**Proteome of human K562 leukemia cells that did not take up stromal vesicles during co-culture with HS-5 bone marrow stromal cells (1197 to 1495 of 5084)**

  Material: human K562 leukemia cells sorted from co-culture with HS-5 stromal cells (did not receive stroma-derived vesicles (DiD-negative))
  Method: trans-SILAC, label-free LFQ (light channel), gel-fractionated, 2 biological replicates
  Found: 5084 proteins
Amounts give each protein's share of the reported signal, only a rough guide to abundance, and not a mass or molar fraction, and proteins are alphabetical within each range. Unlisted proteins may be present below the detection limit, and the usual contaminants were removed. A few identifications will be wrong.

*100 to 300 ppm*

| Gene name | Description |
| --- | --- |
| AATF | Protein AATF |
| ABHD14B | Putative protein-lysine deacylase ABHD14B |
| ABHD16A | Phosphatidylserine lipase ABHD16A |
| ACOT13 | Acyl-coenzyme A thioesterase 13 |
| ARCN1 | Coatomer subunit delta |
| ARHGDIB | Rho GDP-dissociation inhibitor 2 |
| ARID1A | AT-rich interactive domain-containing protein 1A |
| ARMT1 | Damage-control phosphatase ARMT1 |
| ASPM | Abnormal spindle-like microcephaly-associated protein |
| ATP5F1D | ATP synthase F(1) complex subunit delta, mitochondrial |
| ATP6V0D1 | V-type proton ATPase subunit d 1 |
| BAG2 | BAG family molecular chaperone regulator 2 |
| BAZ1B | Tyrosine-protein kinase BAZ1B |
| BCCIP | BRCA2 and CDKN1A-interacting protein |
| BIRC6 | Dual E2 ubiquitin-conjugating enzyme/E3 ubiquitin-protein ligase BIRC6 |
| CDC42 | Cell division control protein 42 homolog |
| CDC42BPA | Serine/threonine-protein kinase MRCK alpha |
| CDK2 | Cyclin-dependent kinase 2 |
| CELF1 | CUGBP Elav-like family member 1 |
| CHERP | Calcium homeostasis endoplasmic reticulum protein |
| CIP2A | Protein CIP2A |
| CLINT1 | Clathrin interactor 1 |
| CMPK1 | UMP-CMP kinase |
| COPS6 | COP9 signalosome complex subunit 6 |
| CPNE3 | Copine-3 |
| CPSF7 | Cleavage and polyadenylation specificity factor subunit 7 |
| CSNK2B | Casein kinase II subunit beta |
| DDX39A | ATP-dependent RNA helicase DDX39A |
| DHX16 | Pre-mRNA-splicing factor ATP-dependent RNA helicase DHX16 |
| DLST | Dihydrolipoyllysine-residue succinyltransferase component of 2-oxoglutarate dehydrogenase complex, mitochondrial |
| DNAJC10 | DnaJ homolog subfamily C member 10 |
| DNAJC7 | DnaJ homolog subfamily C member 7 |
| DOCK11 | Dedicator of cytokinesis protein 11 |
| DOCK8 | Dedicator of cytokinesis protein 8 |
| ECI1 | Enoyl-CoA delta isomerase 1, mitochondrial |
| EED | Polycomb protein EED |
| EHD2 | EH domain-containing protein 2 |
| EIF4E | Eukaryotic translation initiation factor 4E |
| EIF5 | Eukaryotic translation initiation factor 5 |
| EXOC4 | Exocyst complex component 4 |
| EXOSC4 | Exosome complex component RRP41 |
| FAF2 | FAS-associated factor 2 |
| FAM162A | Protein FAM162A |
| FAM20B | Glycosaminoglycan xylosylkinase |
| FASTKD2 | FAST kinase domain-containing protein 2, mitochondrial |
| FHOD1 | FH1/FH2 domain-containing protein 1 |
| FUS | RNA-binding protein FUS |
| GALE | UDP-glucose 4-epimerase |
| GET3 | ATPase GET3 |
| GFM1 | Elongation factor G, mitochondrial |
| GLB1 | Beta-galactosidase |
| GLS | Glutaminase kidney isoform, mitochondrial |
| GTF3C3 | General transcription factor 3C polypeptide 3 |
| GUSB | Beta-glucuronidase |
| H2AZ2/H2AZ1 | Histone H2A.V |
| HEXB | Beta-hexosaminidase subunit beta |
| HIBCH | 3-hydroxyisobutyryl-CoA hydrolase, mitochondrial |
| HMGCS1 | Hydroxymethylglutaryl-CoA synthase, cytoplasmic |
| HMOX2 | Heme oxygenase 2 |
| HSPA14 | Heat shock 70 kDa protein 14 |
| IMP4 | U3 small nucleolar ribonucleoprotein protein IMP4 |
| KHSRP | Far upstream element-binding protein 2 |
| KIF5B | Kinesin-1 heavy chain |
| KPNA1 | Importin subunit alpha-5 |
| LARP1 | La-related protein 1 |
| LSM2 | U6 snRNA-associated Sm-like protein LSm2 |
| LSM8 | U6 snRNA-associated Sm-like protein LSm8 |
| LUC7L2 | Putative RNA-binding protein Luc7-like 2 |
| LUC7L3 | Luc7-like protein 3 |
| LYN | Tyrosine-protein kinase Lyn |
| LYPLA1 | Acyl-protein thioesterase 1 |
| MAD2L1 | Mitotic spindle assembly checkpoint protein MAD2A |
| MAGT1 | Dolichyl-diphosphooligosaccharide--protein glycosyltransferase subunit MAGT1 |
| MAP2K2 | Dual specificity mitogen-activated protein kinase kinase 2 |
| METTL13 | eEF1A lysine and N-terminal methyltransferase |
| MRE11 | Double-strand break repair protein MRE11 |
| MRPS15 | Small ribosomal subunit protein uS15m |
| MRPS34 | Small ribosomal subunit protein mS34 |
| MRPS7 | Small ribosomal subunit protein uS7m |
| NBEAL2 | Neurobeachin-like protein 2 |
| NCAPG2 | Condensin-2 complex subunit G2 |
| NDUFAB1 | Acyl carrier protein, mitochondrial |
| NDUFB10 | NADH dehydrogenase [ubiquinone] 1 beta subcomplex subunit 10 |
| NDUFB5 | NADH dehydrogenase [ubiquinone] 1 beta subcomplex subunit 5, mitochondrial |
| NIP7 | 60S ribosome subunit biogenesis protein NIP7 homolog |
| NUDT5 | ADP-sugar pyrophosphatase |
| NUP37 | Nucleoporin Nup37 |
| NUP88 | Nuclear pore complex protein Nup88 |
| OGFOD1 | Prolyl 3-hydroxylase OGFOD1 |
| OTUB1 | Ubiquitin thioesterase OTUB1 |
| PAK2 | Serine/threonine-protein kinase PAK 2 |
| PFDN5 | Prefoldin subunit 5 |
| PLOD3 | Multifunctional procollagen lysine hydroxylase and glycosyltransferase LH3 |
| PLRG1 | Pleiotropic regulator 1 |
| POLDIP2 | Polymerase delta-interacting protein 2 |
| POLR2E | DNA-directed RNA polymerases I, II, and III subunit RPABC1 |
| POLR2H | DNA-directed RNA polymerases I, II, and III subunit RPABC3 |
| POLRMT | DNA-directed RNA polymerase, mitochondrial |
| PPID | Peptidyl-prolyl cis-trans isomerase D |
| PPP5C | Serine/threonine-protein phosphatase 5 |
| PRKAG1 | 5'-AMP-activated protein kinase subunit gamma-1 |
| PRKAR2A | cAMP-dependent protein kinase type II-alpha regulatory subunit |
| PTPN23 | Tyrosine-protein phosphatase non-receptor type 23 |
| PTPRC | Receptor-type tyrosine-protein phosphatase C |
| PUS7 | Pseudouridylate synthase 7 homolog |
| PWP1 | Periodic tryptophan protein 1 homolog |
| PYGB | Glycogen phosphorylase, brain form |
| RAD50 | DNA repair protein RAD50 |
| RECQL | ATP-dependent DNA helicase Q1 |
| REEP5 | Receptor expression-enhancing protein 5 |
| RPF2 | Ribosome production factor 2 homolog |
| RPL36 | Large ribosomal subunit protein eL36 |
| RRP9 | U3 small nucleolar RNA-interacting protein 2 |
| SBDS | Ribosome maturation protein SBDS |
| SEC11A | Signal peptidase complex catalytic subunit SEC11A |
| SEC62 | Translocation protein SEC62 |
| SEPTIN2 | Septin-2 |
| SH3BGRL3 | SH3 domain-binding glutamic acid-rich-like protein 3 |
| SLC25A21 | Mitochondrial 2-oxodicarboxylate carrier |
| SLC27A2 | Long-chain fatty acid transport protein 2 |
| SNRPB2 | U2 small nuclear ribonucleoprotein B'' |
| SNRPD2 | Small nuclear ribonucleoprotein Sm D2 |
| SRP14 | Signal recognition particle 14 kDa protein |
| SRSF3 | Serine/arginine-rich splicing factor 3 |
| TIPRL | TIP41-like protein |
| TMED2 | Transmembrane emp24 domain-containing protein 2 |
| TMEM109 | Voltage-gated monoatomic cation channel TMEM109 |
| TMEM205 | Transmembrane protein 205 |
| TMPO | Lamina-associated polypeptide 2, isoform alpha |
| TUBB2B | Tubulin beta-2B chain |
| UFL1 | E3 UFM1-protein ligase 1 |
| UMPS | Uridine 5'-monophosphate synthase |
| UQCRQ | Cytochrome b-c1 complex subunit 8 |
| USP5 | Ubiquitin carboxyl-terminal hydrolase 5 |
| VAMP7 | Vesicle-associated membrane protein 7 |
| WDR46 | WD repeat-containing protein 46 |
| YTHDF2 | YTH domain-containing family protein 2 |
| ZNF143/ZNF76 | Zinc finger protein 143 |
| ZNF326 | DBIRD complex subunit ZNF326 |

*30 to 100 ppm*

| Gene | Name |
| --- | --- |
| AASDHPPT | L-aminoadipate-semialdehyde dehydrogenase-phosphopantetheinyl transferase |
| ABCC1 | Multidrug resistance-associated protein 1 |
| ABCC4 | ATP-binding cassette sub-family C member 4 |
| ACOT7 | Cytosolic acyl coenzyme A thioester hydrolase |
| ACSL4 | Long-chain-fatty-acid--CoA ligase 4 |
| ACSM3 | Acyl-coenzyme A synthetase ACSM3, mitochondrial |
| ACY1 | Aminoacylase-1 |
| AHCTF1 | Protein ELYS |
| AK2 | Adenylate kinase 2, mitochondrial |
| ALDOC | Fructose-bisphosphate aldolase C |
| ANAPC1 | Anaphase-promoting complex subunit 1 |
| ANAPC5 | Anaphase-promoting complex subunit 5 |
| ANKLE2 | Ankyrin repeat and LEM domain-containing protein 2 |
| AP1M1 | AP-1 complex subunit mu-1 |
| AP3D1 | AP-3 complex subunit delta-1 |
| APEH | Acylamino-acid-releasing enzyme |
| APOBEC3C | DNA dC->dU-editing enzyme APOBEC-3C |
| ARF5 | ADP-ribosylation factor 5 |
| ARFGEF1 | Brefeldin A-inhibited guanine nucleotide-exchange protein 1 |
| ARL6IP5 | PRA1 family protein 3 |
| ATP5MK | ATP synthase F(0) complex subunit k, mitochondrial |
| ATP6V1B2 | V-type proton ATPase subunit B, brain isoform |
| BCL2L13 | Bcl-2-like protein 13 |
| BLVRA | Biliverdin reductase A |
| BPNT1 | 3'(2'),5'-bisphosphate nucleotidase 1 |
| CAVIN1 | Caveolae-associated protein 1 |
| CCAR1 | Cell division cycle and apoptosis regulator protein 1 |
| CCNB1 | G2/mitotic-specific cyclin-B1 |
| CDC16 | Cell division cycle protein 16 homolog |
| CDC27 | Cell division cycle protein 27 homolog |
| CDK7 | Cyclin-dependent kinase 7 |
| CLASP2 | CLIP-associating protein 2 |
| CMTR1 | Cap-specific mRNA (nucleoside-2'-O-)-methyltransferase 1 |
| CNN2 | Calponin-2 |
| COX7A2 | Cytochrome c oxidase subunit 7A2, mitochondrial |
| CRKL | Crk-like protein |
| CTBP1 | C-terminal-binding protein 1 |
| CTSD | Cathepsin D |
| DBI | Acyl-CoA-binding protein |
| DCAF13 | DDB1- and CUL4-associated factor 13 |
| DDT/DDTL | D-dopachrome decarboxylase |
| DDX10 | Probable ATP-dependent RNA helicase DDX10 |
| DDX47 | Probable ATP-dependent RNA helicase DDX47 |
| DNAJA2 | DnaJ homolog subfamily A member 2 |
| DNPEP | Aspartyl aminopeptidase |
| DOCK2 | Dedicator of cytokinesis protein 2 |
| ECD | Protein ecdysoneless homolog |
| EIF3J | Eukaryotic translation initiation factor 3 subunit J |
| EIF4H | Eukaryotic translation initiation factor 4H |
| ELAC2 | Zinc phosphodiesterase ELAC protein 2 |
| ELP2 | Elongator complex protein 2 |
| ERAP1 | Endoplasmic reticulum aminopeptidase 1 |
| ERP29 | Endoplasmic reticulum resident protein 29 |
| ESYT2 | Extended synaptotagmin-2 |
| FAF1 | FAS-associated factor 1 |
| FANCD2 | Fanconi anemia group D2 protein |
| FASTKD1 | FAST kinase domain-containing protein 1, mitochondrial |
| FKBP8 | Peptidyl-prolyl cis-trans isomerase FKBP8 |
| GGH | Gamma-glutamyl hydrolase |
| GNAI3 | Guanine nucleotide-binding protein G(i) subunit alpha-3 |
| GRPEL1 | GrpE protein homolog 1, mitochondrial |
| HADH | Hydroxyacyl-coenzyme A dehydrogenase, mitochondrial |
| HERC1 | Probable E3 ubiquitin-protein ligase HERC1 |
| HINT1 | Adenosine 5'-monophosphoramidase HINT1 |
| IGF2BP3 | Insulin-like growth factor 2 mRNA-binding protein 3 |
| IMP3 | U3 small nucleolar ribonucleoprotein protein IMP3 |
| INTS1 | Integrator complex subunit 1 |
| ISOC1 | Isochorismatase domain-containing protein 1 |
| KIF2A | Kinesin-like protein KIF2A |
| KPNA3 | Importin subunit alpha-4 |
| KSR1 | Kinase suppressor of Ras 1 |
| LAMA1 | Laminin subunit alpha-1 |
| LANCL1 | Glutathione S-transferase LANCL1 |
| LSM3 | U6 snRNA-associated Sm-like protein LSm3 |
| M6PR | Cation-dependent mannose-6-phosphate receptor |
| MAPKAPK2 | MAP kinase-activated protein kinase 2 |
| MAPRE2 | Microtubule-associated protein RP/EB family member 2 |
| MCTS1 | Malignant T-cell-amplified sequence 1 |
| ME2 | NAD-dependent malic enzyme, mitochondrial |
| MEMO1 | Protein MEMO1 |
| METAP1 | Methionine aminopeptidase 1 |
| MGST3 | Glutathione S-transferase 3, mitochondrial |
| MRPL38 | Large ribosomal subunit protein mL38 |
| MRPS9 | Small ribosomal subunit protein uS9m |
| NIBAN1 | Protein Niban 1 |
| NIBAN2 | Protein Niban 2 |
| NLE1 | Notchless protein homolog 1 |
| NOL9 | Polynucleotide 5'-hydroxyl-kinase NOL9 |
| NPLOC4 | Nuclear protein localization protein 4 homolog |
| NXF1 | Nuclear RNA export factor 1 |
| ORC4 | Origin recognition complex subunit 4 |
| OXA1L | Mitochondrial inner membrane protein OXA1L |
| OXSR1 | Serine/threonine-protein kinase OSR1 |
| P3H1 | Prolyl 3-hydroxylase 1 |
| PAFAH1B1 | Platelet-activating factor acetylhydrolase IB subunit beta |
| PARN | Poly(A)-specific ribonuclease PARN |
| PCK2 | Phosphoenolpyruvate carboxykinase [GTP], mitochondrial |
| PDCD10 | Programmed cell death protein 10 |
| PDE12 | 2',5'-phosphodiesterase 12 |
| PDXDC1 | Pyridoxal-dependent decarboxylase domain-containing protein 1 |
| PEF1 | Peflin |
| PGM3 | Phosphoacetylglucosamine mutase |
| PHF6 | PHD finger protein 6 |
| PIGG | GPI ethanolamine phosphate transferase 2, catalytic subunit |
| PPP1CB | Serine/threonine-protein phosphatase PP1-beta catalytic subunit |
| PPP6R2 | Serine/threonine-protein phosphatase 6 regulatory subunit 2 |
| PRDX5 | Peroxiredoxin-5, mitochondrial |
| PRIM2 | DNA primase large subunit |
| PSIP1 | PC4 and SFRS1-interacting protein |
| PTRH2 | Peptidyl-tRNA hydrolase 2, mitochondrial |
| RBBP5 | Retinoblastoma-binding protein 5 |
| RBM17 | Splicing factor 45 |
| RBM4 | RNA-binding protein 4 |
| RDH11 | Retinol dehydrogenase 11 |
| RHEB | GTP-binding protein Rheb |
| RIOK2 | Serine/threonine-protein kinase RIO2 |
| RPA2 | Replication protein A 32 kDa subunit |
| RPP30 | Ribonuclease P protein subunit p30 |
| RTRAF | RNA transcription, translation and transport factor protein |
| SAP18 | Histone deacetylase complex subunit SAP18 |
| SCCPDH | Saccharopine dehydrogenase-like oxidoreductase |
| SCFD1 | Sec1 family domain-containing protein 1 |
| SCYL1 | N-terminal kinase-like protein |
| SELENBP1 | Methanethiol oxidase |
| SF3A2 | Splicing factor 3A subunit 2 |
| SLC12A6 | Solute carrier family 12 member 6 |
| SLC5A6 | Sodium-dependent multivitamin transporter |
| SMARCC2 | SWI/SNF complex subunit SMARCC2 |
| SNU13 | NHP2-like protein 1 |
| SNX2 | Sorting nexin-2 |
| SRPRB | Signal recognition particle receptor subunit beta |
| SRSF11 | Serine/arginine-rich splicing factor 11 |
| SUCLG2 | Succinate--CoA ligase [GDP-forming] subunit beta, mitochondrial |
| SUPV3L1 | ATP-dependent RNA helicase SUPV3L1, mitochondrial |
| TBCE | Tubulin-specific chaperone E |
| TBK1 | Serine/threonine-protein kinase TBK1 |
| TFAM | Transcription factor A, mitochondrial |
| THOC1 | THO complex subunit 1 |
| THOC5 | THO complex subunit 5 |
| TNIK | TRAF2 and NCK-interacting protein kinase |
| TRA2B | Transformer-2 protein homolog beta |
| TRMT112 | Multifunctional methyltransferase subunit TRM112-like protein |
| TTC27 | Tetratricopeptide repeat protein 27 |
| TUBA4A | Tubulin alpha-4A chain |
| TUBG1/TUBG2 | Tubulin gamma-1 chain |
| UBE4B | Ubiquitin conjugation factor E4 B |
| UBLCP1 | Ubiquitin-like domain-containing CTD phosphatase 1 |
| UBTF | Nucleolar transcription factor 1 |
| UFC1 | Ubiquitin-fold modifier-conjugating enzyme 1 |
| UFD1 | Ubiquitin recognition factor in ER-associated degradation protein 1 |
| UGCG | Ceramide glucosyltransferase |
| UQCR10 | Cytochrome b-c1 complex subunit 9 |
| VASP | Vasodilator-stimulated phosphoprotein |
| VTA1 | Vacuolar protein sorting-associated protein VTA1 homolog |
| WASHC5 | WASH complex subunit 5 |
| WDR43 | WD repeat-containing protein 43 |
| WDR82 | WD repeat-containing protein 82 |
| XPNPEP1 | Xaa-Pro aminopeptidase 1 |
| XPO4 | Exportin-4 |
| XRN2 | 5'-3' exoribonuclease 2 |